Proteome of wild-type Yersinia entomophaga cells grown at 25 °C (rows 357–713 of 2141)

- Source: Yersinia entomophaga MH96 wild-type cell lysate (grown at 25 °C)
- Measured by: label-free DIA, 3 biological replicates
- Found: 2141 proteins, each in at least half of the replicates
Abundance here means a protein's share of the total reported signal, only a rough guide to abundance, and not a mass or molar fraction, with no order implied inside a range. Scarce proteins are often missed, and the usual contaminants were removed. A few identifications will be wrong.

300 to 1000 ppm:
- acs [A0A3S6EZE5]
- aphA [A0A3S6F5E3]
- argD [A0A3S6EX25]
- astD [A0A3S6EX37]
- bcp [A0A3S6F3K3]
- clpA [A0A3S6EW78]
- cysQ [A0A3S6F1W3]
- cysS [A0A3S6EV87]
- dapA [A0A3S6F4J0]
- dkgA [A0A3S6F0G8]
- efp [A0A3S6EZE6]
- ettA [A0A3S6F2E3]
- fabH [A0A3S6EWH8]
- fadA [A0A3S6EZ38]
- fadE [A0A3S6EZK1]
- fre [A0A3S6EYM0]
- ghrA [A0A3S6EX71]
- gldA [A0A3S6F2L0]
- glpK [A0A3S6F062]
- gmhA [A0A3S6EYJ5]
- gpmI [A0A3S6EZ73]
- guaA [A0A3S6F3L5]
- hisS [A0A3S6F3D3]
- hldE [A0A3S6F0N3]
- ilvC [A0A3S6EZE9]
- ilvE [A0A3S6EYY6]
- kdsA [A0A3S6EXD0]
- lamB [A0A3S6F0W9]
- leuS [A0A3S6EX27]
- lptD [A0A3S6F2E4]
- maeA [A0A3S6EVZ5]
- malE [A0A3S6F0Z0]
- map [A0A3S6EZX3]
- metG [A0A3S6EW06]
- mscL [A0A3S6F0W5]
- murA [A0A3S6F0N2]
- nqrB [A0A3S6EYT9]
- nqrC [A0A3S6EYF8]
- nuoH [A0A3S6F4E8]
- nusB [A0A3S6EUV7]
- ompR [A0A3S6F169]
- panC [A0A3S6F2K9]
- pepA [A0A3S6F3R1]
- pepQ [A0A3S6EYQ8]
- pgl [A0A3S6EVN6]
- PL78_00300 [A0A3S6EUU0]
- PL78_00415 [A0A3S6EW35]
- PL78_00420 [A0A3S6EUY0]
- PL78_00690 [A0A3S6EVJ8]
- PL78_00810 [A0A3S6EV73]
- PL78_00895 [A0A3S6EVP2]
- PL78_01275 [A0A3S6EVW7]
- PL78_01305 [A0A3S6EVH2]
- PL78_01330 [A0A3S6EX56]
- PL78_01890 [A0A3S6EVS4]
- PL78_02325 [A0A3S6EX49]
- PL78_02545 [A0A3S6EW61]
- PL78_02655 [A0A3S6EXW7]
- PL78_03105 [A0A3S6EWX5]
- PL78_03150 [A0A3S6EWJ4]
- PL78_03155 [A0A3S6EWY5]
- PL78_03265 [A0A3S6EY84]
- PL78_03350 [A0A3S6EX43]
- PL78_03875 [A0A3S6EXF0]
- PL78_04675 [A0A3S6EYG5]
- PL78_04685 [A0A3S6EXL1]
- PL78_04795 [A0A3S6EXN0]
- PL78_04980 [A0A3S6EXK0]
- PL78_04990 [A0A3S6EXK2]
- PL78_05150 [A0A3S6EY43]
- PL78_05620 [A0A3S6EY93]
- PL78_05900 [A0A3S6EY53]
- PL78_05935 [A0A3S6EY48]
- PL78_06165 [A0A3S6EYA1]
- PL78_06450 [A0A3S6EYQ0]
- PL78_07030 [A0A3S6EYN2]
- PL78_07375 [A0A3S6F0E0]
- PL78_07450 [A0A3S6EYZ7]
- PL78_07455 [A0A3S6EZ50]
- PL78_08325 [A0A3S6EZB9]
- PL78_08700 [A0A3S6EZJ5]
- PL78_09590 [A0A3S6F007]
- PL78_10140 [A0A3S6F201]
- PL78_10700 [A0A3S6F0R9]
- PL78_10850 [A0A3S6F0U8]
- PL78_11785 [A0A3S6F1B4]
- PL78_12070 [A0A3S6F1F1]
- PL78_12220 [A0A3S6F1W6]
- PL78_12225 [A0A3S6F1I1]
- PL78_12485 [A0A3S6F399]
- PL78_12665 [A0A3S6F208]
- PL78_13180 [A0A3S6F3N0]
- PL78_13665 [A0A3S6F2F6]
- PL78_14470 [A0A3S6F3U9]
- PL78_14630 [A0A3S6F341]
- PL78_15435 [A0A3S6F3B1]
- PL78_15935 [A0A3S6F3W5]
- PL78_16440 [A0A3S6F5F6]
- PL78_16565 [A0A3S6F426]
- PL78_16675 [A0A3S6F4B2]
- PL78_16870 [A0A3S6F4B0]
- PL78_16875 [A0A3S6F4F6]
- PL78_16980 [A0A3S6F4D0]
- PL78_17000 [A0A3S6F5T6]
- PL78_17145 [A0A3S6F4A3]
- PL78_17200 [A0A3S6F4Q2]
- PL78_17255 [A0A3S6F5Z3]
- PL78_17465 [A0A3S6F4R6]
- PL78_17805 [A0A3S6F4Q4]
- PL78_18075 [A0A3S6F4V5]
- PL78_18090 [A0A3S6F4T1]
- PL78_18145 [A0A3S6F581]
- PL78_18170 [A0A3S6F5Z0]
- PL78_18185 [A0A3S6F562]
- PL78_18210 [A0A3S6F4W5]
- PL78_18260 [A0A3S6F4X6]
- PL78_18790 [A0A3S6F5K5]
- PL78_18995 [A0A3S6F790]
- PL78_19055 [A0A3S6F5E1]
- proQ [A0A3S6F758]
- purC [A0A3S6F3Q2]
- pyrG [A0A3S6F342]
- rbfA [A0A3S6F252]
- recA (Protein RecA) [B6A8B5]
- rfaD [A0A3S6EZ52]
- rho [A0A3S6F0H1]
- rne [A0A3S6EWI9]
- rpe [A0A3S6F1A3]
- rplW [A0A3S6F1G1]
- rpoD [A0A3S6F097]
- rpoS [A0A3S6F2X4]
- rpoZ [A0A3S6EZA2]
- rraA [A0A3S6EZ30]
- secA [A0A3S6F2V1]
- secB [A0A3S6F0P9]
- secF [A0A3S6EWK5]
- thrA [A0A3S6F2F9]
- tolB [A0A3S6EVK0]
- ubiE [A0A3S6F086]
- yihI [A0A3S6EZN0]
- zwf [A0A3S6EXR4]

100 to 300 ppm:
- accD [A0A3S6F4X9]
- add [A0A3S6EXN8]
- argG [A0A3S6EZ46]
- argS [A0A3S6EX73]
- arnC [A0A3S6EY86]
- arnT [A0A3S6EZQ8]
- aroK [A0A3S6F1K2]
- asd [A0A3S6F1A0]
- asnB [A0A3S6EWI7]
- atpB [A0A3S6F1Q6]
- btuB [A0A3S6EZC4]
- carB [A0A3S6F2M2]
- citD [A0A3S6F4P6]
- cpdA [A0A3S6F0H8]
- cpsB [A0A3S6EWU4]
- cysB [A0A3S6EY13]
- dadA [A0A3S6EYF6]
- damX [A0A3S6F1A5]
- deaD [A0A3S6F3M0]
- def [A0A3S6F1B7]
- deoA [A0A3S6F2D2]
- der [A0A3S6F3C0]
- era [A0A3S6F3F8]
- fadJ [A0A3S6F451]
- fhs [A0A3S6EYQ5]
- folD [A0A3S6EV89]
- ftsI [A0A3S6F2I7]
- glgC [A0A3S6F2C9]
- glk [A0A3S6F3M6]
- glmS [A0A3S6F1R4]
- glmU [A0A3S6F1T7]
- glpT [A0A3S6EYU0]
- glyQ [A0A3S6F1T5]
- gshA [A0A3S6F314]
- gshB [A0A3S6F0C7]
- hemL [A0A3S6F2T4]
- hscA [A0A3S6F3H0]
- ilvD [A0A3S6F0I2]
- ilvH [A0A3S6F2P8]
- iscS [A0A3S6F3A1]
- lepA [A0A3S6F3A6]
- ligA [A0A3S6F588]
- lolA [A0A3S6EW74]
- lolB [A0A3S6EYS4]
- lpoB [A0A3S6EWK0]
- lpxD [A0A3S6EZH3]
- menA [A0A3S6F0M7]
- menB [A0A3S6F498]
- metE [A0A3S6EZ59]
- mgsA [A0A3S6EY06]
- modA [A0A3S6EW52]
- mogA [A0A3S6F3X4]
- mpl [A0A3S6F2C8]
- mrcA [A0A3S6F1B1]
- mrcB [A0A3S6F487]
- msrP [A0A3S6F0N1]
- mtlD [A0A3S6F1Y1]
- mukB [A0A3S6EWP3]
- nagA [A0A3S6EVY0]
- nfuA [A0A3S6F2C0]
- nqrF [A0A3S6EYJ7]
- nuoA [A0A3S6F435]
- nuoB [A0A3S6F509]
- nuoI [A0A3S6F5K7]
- parC [A0A3S6F1U2]
- pdxJ [A0A3S6F378]
- PL78_00390 [A0A3S6EVC8]
- PL78_00425 [A0A3S6EV64]
- PL78_00635 [A0A3S6EV19]
- PL78_00655 [A0A3S6EV24]
- PL78_00815 [A0A3S6EWB3]
- PL78_00900 [A0A3S6EWX4]
- PL78_00985 [A0A3S6EVS6]
- PL78_01020 [A0A3S6EWF0]
- PL78_01180 [A0A3S6EVM0]
- PL78_01390 [A0A3S6EVH9]
- PL78_01580 [A0A3S6EVU5]
- PL78_01775 [A0A3S6EVS5]
- PL78_02215 [A0A3S6EW08]
- PL78_02315 [A0A3S6EW27]
- PL78_02335 [A0A3S6EWA0]
- PL78_02500 [A0A3S6EWJ9]
- PL78_02600 [A0A3S6EWM4]
- PL78_02650 [A0A3S6EWN1]
- PL78_02770 [A0A3S6EWC9]
- PL78_02790 [A0A3S6EWT5]
- PL78_03185 [A0A3S6EWJ8]
- PL78_03650 [A0A3S6EWU7]
- PL78_04495 [A0A3S6EXA4]
- PL78_04655 [A0A3S6EZ05]
- PL78_04670 [A0A3S6EXD6]
- PL78_04725 [A0A3S6EYH6]
- PL78_04870 [A0A3S6EXI0]
- PL78_05075 [A0A3S6EXN3]
- PL78_05200 [A0A3S6EXW5]
- PL78_05265 [A0A3S6EY22]
- PL78_05345 [A0A3S6EXS3]
- PL78_05580 [A0A3S6EXX1]
- PL78_05640 [A0A3S6EXY1]
- PL78_05820 [A0A3S6EYD3]
- PL78_05840 [A0A3S6EY36]
- PL78_05870 [A0A3S6EYE3]
- PL78_05885 [A0A3S6EY37]
- PL78_05970 [A0A3S6EYA9]
- PL78_06005 [A0A3S6EY64]
- PL78_06615 [A0A3S6EYH8]
- PL78_06625 [A0A3S6EZJ3]
- PL78_07040 [A0A3S6EYQ6]
- PL78_07095 [A0A3S6EZS3]
- PL78_07380 [A0A3S6EYU9]
- PL78_07935 [A0A3S6EZ48]
- PL78_08045 [A0A3S6EZ92]
- PL78_08195 [A0A3S6EZC1]
- PL78_08335 [A0A3S6F0Y0]
- PL78_08675 [A0A3S6EZL7]
- PL78_08790 [A0A3S6EZN7]
- PL78_09095 [A0A3S6EZU7]
- PL78_09115 [A0A3S6F070]
- PL78_09455 [A0A3S6F034]
- PL78_09465 [A0A3S6F0E1]
- PL78_09485 [A0A3S6EZZ0]
- PL78_09805 [A0A3S6F190]
- PL78_09830 [A0A3S6F0K6]
- PL78_09930 [A0A3S6F0M8]
- PL78_10310 [A0A3S6F1J0]
- PL78_10315 [A0A3S6F0K2]
- PL78_10385 [A0A3S6F0X3]
- PL78_10425 [A0A3S6F0Y3]
- PL78_10525 [A0A3S6F103]
- PL78_10800 [A0A3S6F0T9]
- PL78_11080 [A0A3S6F0W1]
- PL78_11085 [A0A3S6F1B9]
- PL78_11385 [A0A3S6F136]
- PL78_11540 [A0A3S6F193]
- PL78_11710 [A0A3S6F1M2]
- PL78_11905 [A0A3S6F1K7]
- PL78_11985 [A0A3S6F1F3]
- PL78_12005 [A0A3S6F1M3]
- PL78_12040 [A0A3S6F1J4]
- PL78_12165 [A0A3S6F1V7]
- PL78_12245 [A0A3S6F1K4]
- PL78_12275 [A0A3S6F1J1]
- PL78_12410 [A0A3S6F1R1]
- PL78_12425 [A0A3S6F1M1]
- PL78_12535 [A0A3S6F3A7]
- PL78_12945 [A0A3S6F221]
- PL78_13400 [A0A3S6F2A1]
- PL78_13435 [A0A3S6F3T2]
- PL78_13635 [A0A3S6F2M6]
- PL78_13685 [A0A3S6F2N6]
- PL78_14145 [A0A3S6F300]
- PL78_14175 [A0A3S6F2R4]
- PL78_14180 [A0A3S6F2U8]
- PL78_14370 [A0A3S6F3T0]
- PL78_14640 [A0A3S6F2V5]
- PL78_14885 [A0A3S6F2Z4]
- PL78_15080 [A0A3S6F3E6]
- PL78_15260 [A0A3S6F3A9]
- PL78_15455 [A0A3S6F3E5]
- PL78_15475 [A0A3S6F3J7]
- PL78_15495 [A0A3S6F4Y1]
- PL78_15540 [A0A3S6F3S8]
- PL78_15715 [A0A3S6F3J5]
- PL78_16495 [A0A3S6F3U5]
- PL78_16560 [A0A3S6F4Z0]
- PL78_16580 [A0A3S6F3Z4]
- PL78_16680 [A0A3S6F415]
- PL78_16840 [A0A3S6F5P6]
- PL78_16965 [A0A3S6F495]
- PL78_16995 [A0A3S6F4K8]
- PL78_17485 [A0A3S6F4E1]
- PL78_17545 [A0A3S6F4K4]
- PL78_17895 [A0A3S6F4Q9]
- PL78_17990 [A0A3S6F4R1]
- PL78_18180 [A0A3S6F508]
- PL78_18205 [A0A3S6F4S7]
- PL78_18220 [A0A3S6F5Z9]
- PL78_18240 [A0A3S6F4V8]
- PL78_18375 [A0A3S6F513]
- PL78_18635 [A0A3S6F534]
- PL78_18705 [A0A3S6F574]
- PL78_18710 [A0A3S6F577]
- PL78_18720 [A0A3S6F579]
- PL78_18920 [A0A3S6F5B8]
- pntB [A0A3S6EY02]
- ppc [A0A3S6EZE7]
- prfA [A0A3S6EX76]
- prfB [A0A3S6EZS6]
- prmB [A0A3S6F5E5]
- proS [A0A3S6F112]
- pyrB [A0A3S6F0P5]
- pyrC [A0A3S6EY44]
- pyrH [A0A3S6EZT6]
- rcsF [A0A3S6EZE8]
- rhlB [A0A3S6EYZ6]
- rlmI [A0A3S6EXG0]
- rnc [A0A3S6F3C3]
- rpmE [A0A3S6F051]
- rsfS [A0A3S6EVK9]
- sctC [A0A3S6F4U8]
- secY [A0A3S6F0X8]
- seqA [A0A3S6EVX4]
- serC [A0A3S6EW85]
- speA [A0A3S6F1I8]
- speE [A0A3S6F2N0]
- srmB [A0A3S6F478]
- sthA [A0A3S6EZ23]
- tas [A0A3S6EZQ9]
- tldD [A0A3S6F0M0]
- topA [A0A3S6EXS0]
- trpS [A0A3S6F148]
- tyrS [A0A3S6EZ36]
- ubiJ [A0A3S6EZ10]
- wecC [A0A3S6EZ62]
- ychF [A0A3S6EX44]
- zapB [A0A3S6EZ45]